# Pseudomonas aeruginosa PA3435, Uncharacterized protein PA3435 [Q9HYH1]

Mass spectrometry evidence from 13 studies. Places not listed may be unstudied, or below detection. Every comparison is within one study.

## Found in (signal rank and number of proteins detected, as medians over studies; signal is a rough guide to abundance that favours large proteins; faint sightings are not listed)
- cultured cells	rank 970 of 2800 (10 studies, middle half 740 to 1300)
- intracellular in epithelial cells (Pseudomonas aeruginosa with Homo sapiens)	rank 1700 of 4200 (1 study)
- cultured cells (Pseudomonas aeruginosa with Pseudomonas phage phiKZ)	rank 2000 of 3300 (1 study)

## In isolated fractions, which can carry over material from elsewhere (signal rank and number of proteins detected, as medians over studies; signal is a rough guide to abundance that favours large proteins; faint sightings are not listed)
- cultured cells, soluble fraction	rank 250 of 2200 (1 study)
- cultured cells, membranes	rank 870 of 3600 (1 study)

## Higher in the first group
- Pseudomonas aeruginosa cultured in LB medium to early stationary phase; oxaborole-resistant mutant 5 vs wild type: 2.1× (n=4)
- Pseudomonas aeruginosa cultured in LB medium to early stationary phase; oxaborole-resistant mutant 7 vs wild type: 2× (n=4)
- Pseudomonas aeruginosa cultured in LB medium to early stationary phase; oxaborole-resistant mutant 10 vs wild type: 1.7× (n=4)
- Pseudomonas aeruginosa cultured in LB medium to early stationary phase; oxaborole-resistant mutant 11 vs wild type: 2× (n=4)
- Pseudomonas aeruginosa PAO1 cells; 10 µM D3 vs DMSO: 2× (n=4)

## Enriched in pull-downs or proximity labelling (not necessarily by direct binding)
- probe-labelled, biotin-enriched proteins from Pseudomonas aeruginosa PAO1 cells; heme probe IW02 vs DMSO: 3.2× (n=4)